Title: Os11g0217300 Os11g0217300 protein, Oryza sativa

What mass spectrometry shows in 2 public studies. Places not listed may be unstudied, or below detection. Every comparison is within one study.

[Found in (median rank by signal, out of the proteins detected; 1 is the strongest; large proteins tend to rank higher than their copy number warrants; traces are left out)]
leaf [rank 3000 of 7700 (2 studies, 2900 to 3200)]
seed [rank 3900 of 6000 (1 study)]

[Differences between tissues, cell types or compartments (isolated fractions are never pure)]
Oryza sativa | seed vs leaf | 1.9× lower (n=3)